== NSUN6, tRNA (cytosine(72)-C(5))-methyltransferase NSUN6 in Homo sapiens [Q8TEA1] ==

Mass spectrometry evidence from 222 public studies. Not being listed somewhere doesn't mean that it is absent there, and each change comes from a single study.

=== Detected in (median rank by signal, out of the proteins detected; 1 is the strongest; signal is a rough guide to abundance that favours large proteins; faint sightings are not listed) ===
- HEK293T cells (Homo sapiens with Severe acute respiratory syndrome coronavirus 2) [#1500 of 5200 (1 study)]
- OCI-Ly1 cells [#2600 of 7900 (1 study)]
- T-REx-293 cells [#2700 of 8900 (1 study)]
- MEG-01 cells [#2700 of 7400 (1 study)]
- prostate tumor orthograft (Homo sapiens with Mus musculus) [#1700 of 2700 (1 study)]
- LM2 cells [#2800 of 7400 (1 study)]
- LS180 cells [#3500 of 11000 (1 study)]
- iPSC-derived dopaminergic neurons [#3200 of 8800 (1 study)]
- liver [#2500 of 5400 (5 studies, 950 to 3800)]
- MAST109 cells [#3200 of 8700 (1 study)]
- Flp-In 293 cells [#3000 of 7700 (1 study)]
- 1321N1 cells [#3600 of 11000 (1 study)]
- Mast97 cells [#3300 of 8700 (1 study)]
- Kasumi-1 cells [#2000 of 3000 (1 study)]
- H460 cells [#2900 of 6500 (1 study)]
- K562 cells [#3100 of 6900 (16 studies, middle half 2700 to 3600)]
- NALM-6 cells [#3400 of 8100 (1 study)]
- Huh7 cells [#4000 of 10000 (2 studies, 3600 to 4400)]
- LNCaP AI cells [#3200 of 6700 (1 study)]
- QBI-293 cells [#3300 of 7000 (1 study)]
- JeKo-1 cells [#3000 of 5500 (1 study)]
- mammary epithelial and breast cancer cell lines [#2700 of 4300 (1 study)]
- SW1463 cells [#3800 of 8600 (1 study)]
- D283 Med cells [#4000 of 9600 (1 study)]
- LNCaP cells [#3300 of 6600 (3 studies, 3100 to 4500)]
- HAP1 cells [#3600 of 7100 (8 studies, middle half 3500 to 3700)]
- HEK293T cells [#3600 of 7300 (17 studies, middle half 3200 to 3900)]
- lymphoma cell lines [#4100 of 9100 (1 study)]
- RC-K8 cells [#3800 of 7800 (1 study)]
- induced pluripotent stem cells [#3800 of 7900 (10 studies, middle half 3400 to 4200)]
- HEK293 Flp-In cells [#4000 of 8400 (1 study)]
- SH-SY5Y cells [#4100 of 9000 (6 studies, 2800 to 4800)]
- HaCaT cells (Homo sapiens with Human alphaherpesvirus 1) [#3600 of 6600 (1 study)]
- HFFF-TERT fibroblasts (Homo sapiens with Vaccinia virus) [#3300 of 5800 (1 study)]
- neural stem cells [#4100 of 8400 (2 studies, 3700 to 4400)]
- SUM159PT cells [#3600 of 6400 (3 studies, 2900 to 3800)]
- MDA-MB-231 cells [#3900 of 7700 (7 studies, 3500 to 6300)]
- Ramos cells [#3700 of 6700 (2 studies, 3400 to 3900)]
- Caco-2 cells [#3300 of 5500 (2 studies, 2600 to 4100)]
- AML cells [#3500 of 6200 (2 studies, 3300 to 3800)]
- embryonic stem cells [#4300 of 9000 (3 studies, 4000 to 4500)]
- MM.1S cells [#4000 of 7600 (2 studies, 3800 to 4200)]
- KM12L4a cells [#3400 of 5600 (1 study)]
- Jurkat cells [#4000 of 7500 (7 studies, 2300 to 5300)]
- HFFF-TERT fibroblasts [#3500 of 5700 (1 study)]
- NCI-H929 cells [#4300 of 8500 (1 study)]
- SW480 cells [#4200 of 7900 (1 study)]
- SK-MEL-147 cells [#4200 of 8000 (1 study)]
- RKO cells [#4100 of 7300 (2 studies, 3900 to 4300)]
- iPSC-derived neurons [#4100 of 7500 (2 studies, 4000 to 4200)]
- cancer cell lines [#4000 of 6900 (2 studies, 3900 to 4100)]
- colorectal cancer organoids [#3800 of 6200 (1 study)]
- NCI-H660 cells [#4700 of 9500 (1 study)]
- OPM-2 cells [#4400 of 8100 (1 study)]
- prostate cancer cells [#4800 of 9600 (1 study)]
- VL-17A cells [#3800 of 6100 (1 study)]
- urothelial cells [#4200 of 7500 (1 study)]
- KCNR cells [#4600 of 8700 (1 study)]
- A375 cells [#4200 of 7400 (6 studies, 3500 to 5300)]
- Panc 10.05 cells [#3600 of 5500 (1 study)]
- SET-2 cells [#3800 of 5900 (1 study)]
- HEK293 cells [#4300 of 7500 (20 studies, middle half 3900 to 4700)]
- MOLT-4 cells [#3900 of 6100 (1 study)]
- A375R cells [#3800 of 5600 (1 study)]
- urothelial cells (Homo sapiens with BK polyomavirus) [#4400 of 7500 (1 study)]
- TEX cells [#4100 of 6800 (1 study)]
- KM12C cells [#4100 of 6800 (1 study)]
- KM12SM cells [#4100 of 6700 (1 study)]
- MFM223 and MDA-MB-231 cells [#4200 of 6900 (1 study)]
- U937 cells [#4200 of 6800 (2 studies, 3900 to 4400)]
- T-ALL cells [#4400 of 7500 (1 study)]
- NB1 cells [#4600 of 8300 (2 studies, 3700 to 5600)]
- A431 cells [#4500 of 7900 (1 study)]
- HCT116 cells [#4600 of 8000 (6 studies, 3200 to 5000)]
- UT-7 cells [#3900 of 5900 (1 study)]
- SW620 cells [#4200 of 6800 (3 studies, 4000 to 4300)]
- U2OS cells [#5000 of 9300 (2 studies, 3900 to 6100)]
- JJN-3 cells [#4800 of 8400 (1 study)]
- foreskin fibroblasts [#4900 of 9000 (1 study)]
- NCI-H2030 cells [#4600 of 7900 (1 study)]
- embryoid bodies [#5100 of 9500 (1 study)]
- colorectal tumor [#5300 of 10000 (1 study)]
- cerebral organoids [#4500 of 7200 (2 studies, 4100 to 4900)]
- melanoma cells [#4600 of 7400 (1 study)]
- induced neurons [#4700 of 7600 (3 studies, 3800 to 5600)]
- Flp-In T-REx 293 cells [#4900 of 8300 (1 study)]
- K029A cells [#4400 of 6600 (1 study)]
- THP-1 cells [#4400 of 6600 (2 studies, 4000 to 4800)]
- KBM-7 cells [#4700 of 7500 (1 study)]
- H441 cells [#4800 of 7700 (2 studies, 4400 to 5300)]
- DLD-1 cells [#5300 of 9300 (2 studies, 4300 to 6300)]
- iPSC-derived macrophages [#5200 of 9100 (1 study)]
- VCaP cells [#4600 of 7100 (1 study)]
- A549 cells [#5000 of 8100 (6 studies, 3900 to 6000)]
- PC-3 cells [#5200 of 9000 (1 study)]
- SK-MEL-2 cells [#5000 of 8000 (1 study)]
- cultured breast cell line [#4600 of 6900 (1 study)]
- HepG2 cells [#5000 of 8000 (8 studies, middle half 4600 to 5300)]
- EBC-1 cells [#4700 of 7100 (1 study)]
- MIA PaCa-2 cells [#5000 of 7800 (2 studies, 4700 to 5200)]
- LS1034 cells [#5000 of 7900 (1 study)]
- MDA-MB-468 cells [#5900 of 11000 (1 study)]
- THP-1 macrophages [#4800 of 7100 (1 study)]
- GSC456 glioblastoma stem cells [#4800 of 7000 (1 study)]
- iPSC-derived neuronal cells [#5100 of 7600 (1 study)]
- NCI-H1975 cells [#5200 of 7900 (1 study)]
- BE(2)-C cells [#5000 of 7400 (1 study)]
- THP-1 macrophages (Homo sapiens with Vaccinia virus) [#5000 of 7200 (1 study)]
- PSN1 cells [#5500 of 8900 (1 study)]
- HMy2.C1R cells [#5200 of 7700 (1 study)]
- renal proximal tubular epithelial cells (Homo sapiens with BK polyomavirus) [#5100 of 7500 (1 study)]
- HT-1080 cells [#5600 of 8900 (1 study)]
- mesenchymal stem cells [#5200 of 7500 (1 study)]
- KYSE-270 cells [#5400 of 8300 (1 study)]
- iPSC-derived cardiomyocytes [#6300 of 11000 (1 study)]
- U-87 MG cells [#5200 of 7400 (1 study)]
- SNU-C5 cells (Homo sapiens with Escherichia coli) [#5800 of 9100 (1 study)]
- renal proximal tubular epithelial cells [#5200 of 7500 (1 study)]
- HaCaT cells [#5600 of 8400 (3 studies, 4000 to 5700)]
- MCF-7 cells [#5300 of 7600 (2 studies, 5200 to 5400)]
- LPS141 cells [#5600 of 8200 (1 study)]
- SNU-C5 cells [#5500 of 8000 (1 study)]
- SK-MEL-28 cells [#6700 of 11000 (1 study)]
- kidney tubular epithelial cells [#6400 of 9200 (1 study)]

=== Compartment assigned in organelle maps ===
- nucleus (UniProt gives cytoplasm) [U2OS cells]
- cytosol [SGBS preadipocytes]

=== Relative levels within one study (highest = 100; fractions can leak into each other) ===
- haematopoietic and lymphoid cancer cell lines 100, autonomic ganglia cancer cell lines 95, large intestine cancer cell lines 62, stomach cancer cell lines 55, down to prostate cancer cell lines 34
- HCC38 cells 100, BT-20 cells 86, T47D cells 64, CAL-51 cells 63, down to MCF7 cells 45
- SK-N-AS cells 100, Jurkat cells 69, HEK293T cells 67, CAL-33 cells 33
- HuH-6 cells 100, Hep3B cells 85, HepG2 cells 59, HuH-1 cells 52, down to SNU-387 cells 4
- K562 cells 100, Jurkat cells 75, SK-MEL-147 cells 70, A431 cells 62, down to MCF7 cells 19
- Huh-6 cells 100, Hep3B cells 84, HepG2 cells 59, HuH-1 cells 52, down to SNU-387 cells 4
- MOLM-16 cells 100, K562 cells 90, NOMO-1 cells 46

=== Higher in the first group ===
- EBV infection (2 days) vs uninfected, in primary B cells isolated from human peripheral blood and cultured: 1.8× (n=3)
- EBV infection (4 days) vs uninfected, in primary B cells isolated from human peripheral blood and cultured: 2.7× (n=3)
- EBV infection (7 days) vs uninfected, in primary B cells isolated from human peripheral blood and cultured: 2.5× (n=3)
- EBV infection (14 days) vs uninfected, in primary B cells isolated from human peripheral blood and cultured: 2.4× (n=3)
- EBV infection (28 days) vs uninfected, in primary B cells isolated from human peripheral blood and cultured: 2.1× (n=3)
- ATP5MG-tFT expression vs no fusion protein, in human HEK293 Flp-In T-REx cells: quantified only in ATP5MG-tFT (n=4)
- iPSC 201B7 vs parental dermal fibroblasts, in human induced pluripotent stem cells 201B7 vs human dermal fibroblasts HDF1388 in culture: 10× (n=3)
- passage 0 vs day 17 of differentiation, in human induced pluripotent stem cells differentiated into keratinocytes in culture: 1.6× (n=5)
- chronic BRAF-inhibitor resistant vs parental, both DMSO-treated, in human K029A melanoma cells: 2.2× (n=3)
- imatinib-resistant ImR vs parental K562, both drug-free, in human K562 chronic myeloid leukemia cells and their imatinib-resistant derivative ImR: 1.4× (n=4)

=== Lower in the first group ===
- YRDC knockdown vs control knockdown, both in high threonine medium, in human GSC456 glioblastoma stem cells: 1.7× (n=4)
- gefitinib-resistant HCC827/GR vs parental HCC827, in human HCC827 lung adenocarcinoma cells: 2.1× (n=3)
- chronic heat stress 39 °C for 1 day vs 37 °C, wild type, in human HEK293T cells: 2× (n=3)
- chronic heat stress 39 °C for 4 days vs 37 °C, wild type, in human HEK293T cells: 2.3× (n=3)
- chronic heat stress 39 °C for 1 day vs 37 °C, Hsp90α knockout, in human HEK293T cells: 2× (n=3)
- chronic heat stress 39 °C for 4 days vs 37 °C, Hsp90α knockout, in human HEK293T cells: 2.1× (n=3); this study has 2 more such comparisons
- cPDS vs untreated, in human HEK293T cells: 2.3× (n=5)
- PHD2 and GSTP1 double knockout vs control, in human HT29 colorectal cancer cells: 1.8× (n=3)
- Inflachromene (5 days) vs untreated, in proliferative early-passage human IMR90 lung fibroblasts: 1.6× (n=3)
- DMAG-17 (3 days) vs untreated, in proliferative early-passage human IMR90 lung fibroblasts: 2.3× (n=3)
- serum starvation (0.01% FBS, 1 day) vs complete medium, in proliferative early-passage human IMR90 lung fibroblasts: 1.7× (n=3)
- replicative senescence vs proliferative cells, in human IMR90 lung fibroblasts: 1.5× (n=4)
- Ngn2-induced neurons (18 days) vs hiPSCs, in human hiPSC-derived Ngn2-induced neurons vs human hiPSCs: 3.4× (n=2)
- day 8 vs day 0 of neuronal differentiation, in H9 human embryonic stem cells differentiating into induced neurons by NGN2 induction: 1.4× (n=2)
- day 10 vs day 0 of neuronal differentiation, in H9 human embryonic stem cells differentiating into induced neurons by NGN2 induction: 1.4× (n=2)
- day 12 vs day 0 of neuronal differentiation, in H9 human embryonic stem cells differentiating into induced neurons by NGN2 induction: 1.4× (n=2)
- day 7 of neuronal induction vs undifferentiated iPSCs, in human iPSC-derived cells carrying doxycycline-inducible NGN2, cultured feeder-free: 1.6× (n=3)
- day 14 of neuronal induction vs undifferentiated iPSCs, in human iPSC-derived cells carrying doxycycline-inducible NGN2, cultured feeder-free: 1.7× (n=3)
- day 17 of differentiation vs day 0, in human induced pluripotent stem cells differentiated into keratinocytes in culture: 2.5× (n=5)
- day 7 of neuronal differentiation vs undifferentiated iPSCs, in human KOLF2.1J iPSCs differentiated into neurons in culture: 2.2× (n=5)
- day 10 of neuronal differentiation vs undifferentiated iPSCs, in human KOLF2.1J iPSCs differentiated into neurons in culture: 3× (n=5)
- day 14 of neuronal differentiation vs undifferentiated iPSCs, in human KOLF2.1J iPSCs differentiated into neurons in culture: 2.8× (n=5)
- day 21 of neuronal differentiation vs undifferentiated iPSCs, in human KOLF2.1J iPSCs differentiated into neurons in culture: 2.7× (n=5)
- day 28 of neuronal differentiation vs undifferentiated iPSCs, in human KOLF2.1J iPSCs differentiated into neurons in culture: 2× (n=5)
- day 5 vs day 0 of doxycycline-induced NGN3 differentiation, in human NGN3-inducible iPSC-derived neurons (NGN3m line) differentiated in culture: 1.6× (n=3)
- day 7 of differentiation vs day 0 iPSCs, in human Ff-I01 iPSCs differentiated into hepatocyte-like cells in 2D culture: 2.1× (n=3)
- day 9 of differentiation vs day 0 iPSCs, in human Ff-I01 iPSCs differentiated into hepatocyte-like cells in 2D culture: 2.2× (n=3)
- day 11 of differentiation vs day 0 iPSCs, in human Ff-I01 iPSCs differentiated into hepatocyte-like cells in 2D culture: 2.5× (n=3)
- day 13 of differentiation vs day 0 iPSCs, in human Ff-I01 iPSCs differentiated into hepatocyte-like cells in 2D culture: 2.9× (n=3)
- day 17 of differentiation vs day 0 iPSCs, in human Ff-I01 iPSCs differentiated into hepatocyte-like cells in 2D culture: 2.7× (n=2)
- PMA vs untreated, in SNORD127-inactivated cells, in human K562 cells with SNORD127 gene inactivated: 1.7× (n=3)
- PMA vs untreated, in SNORD91A-inactivated cells, in human K562 cells with SNORD91A gene inactivated: 1.9× (n=4)
- hepatocellular carcinoma tumor vs adjacent non-tumor tissue, in liver tissue from patients with hepatocellular carcinoma: 1.8× (n=124)
- hepatocellular carcinoma tumor vs matched adjacent non-tumor tissue, in liver tissue of hepatocellular carcinoma patients: 2.4× (n=8)
- 10 nM R1881 vs ethanol vehicle, in human LNCaP cells grown in charcoal-stripped serum medium: 2× (n=3)
- compound T (48 h) vs DMSO, in human LNCaP cells: 1.5× (n=3)
- palbociclib (7 days) vs DMSO, in serum-containing medium, in human MDA-MB-231 breast cancer cells: 1.6× (n=2)
- RMC-7977 (168 h) vs DMSO, in human PANC-1 pancreatic cancer cells: 1.5× (n=3)
- 5 uM brequinar (24 h) vs DMSO, in human PaTu-8988T pancreatic cancer cells: 1.7× (n=3)
- day 3 vs day 0 of neuronal induction, 2D culture, in human ReNcell neural stem cells differentiated into neurons: 1.8× (n=2)
- day 8 vs day 0 of neuronal induction, 2D culture, in human ReNcell neural stem cells differentiated into neurons: 2.1× (n=2)
- day 18 vs day 0 of neuronal induction, 2D culture, in human ReNcell neural stem cells differentiated into neurons: 1.6× (n=2)
- CTCF degradation by IAA (24 h) vs untreated, in human SEM B-cell acute lymphoblastic leukemia cells carrying an auxin-inducible degron on CTCF: 1.5× (n=3)
- CTCF degradation by IAA (48 h) vs untreated, in human SEM B-cell acute lymphoblastic leukemia cells carrying an auxin-inducible degron on CTCF: 1.7× (n=3)
- MPP8 knockout vs non-targeting control, in human SK-N-BE2 neuroblastoma cells expressing Cas9: quantified only in NTC control (n=3)
- hypoxia vs normoxia, both at pH 6.4, in human SW1222 colorectal cancer cells: 1.6× (n=3)
- acidic pH 6.4 vs pH 7.4, both in hypoxia, in human SW1222 colorectal cancer cells: 1.6× (n=3)
- 1 nM R1881 for 28 h vs DMSO, in human VCaP prostate cancer cells after 2 days in hormone-deprived medium: 1.6× (n=3)

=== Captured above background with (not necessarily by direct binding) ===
- AMP-Rlig1 pull-down vs bead control, unstressed cells, in pull-downs with recombinant AMP-Rlig1 from lysates of human HEK293 Rlig1-knockout cells vs pull-downs with beads alone from lysates of human HEK293 Rlig1-knockout cells: quantified only in AMP-Rlig1 (n=3)
- K57A-Rlig1 pull-down vs bead control, unstressed cells, in pull-downs with recombinant K57A-Rlig1 from lysates of human HEK293 Rlig1-knockout cells vs pull-downs with beads alone from lysates of human HEK293 Rlig1-knockout cells: quantified only in K57A-Rlig1 (n=3)
- EGFP-SEPT6 with RID-WT pull-down vs empty vector control, in anti-EGFP pull-downs from human HEK293T cells: quantified only in SEPT6 + RID-WT (n=3)
- EGFP-SEPT6-4KR with RID-WT pull-down vs empty vector control, in anti-EGFP pull-downs from human HEK293T cells: quantified only in SEPT6-4KR + RID-WT (n=3)
- EV RNA-tagged pull-down vs control, 1 h co-incubation, in RNA-binding protein pull-downs from human Jurkat T cells co-incubated with EVs from RBE cells: 2.5× (n=3)

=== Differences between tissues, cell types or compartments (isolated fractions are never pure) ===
- nucleus vs cytosol, resting cells, in Homo sapiens CD4+ T cells: 5.3× lower (n=3)
- membrane/organelle fraction vs cytosol, resting cells, in Homo sapiens CD4+ T cells: 2.5× lower (n=3)
- foreskin fibroblasts vs H9 embryonic stem cells, in Homo sapiens: 1.5× lower (n=3)
- foreskin fibroblasts vs HS980 embryonic stem cells, in Homo sapiens: 1.3× lower (n=3)
- nuclear fraction vs cytoplasmic fraction, in Homo sapiens HEK293F cells: quantified only in cytoplasm input (n=4)
- HepG2 cells vs PH5CH hepatocytes, in Homo sapiens: 2.3× higher (n=3)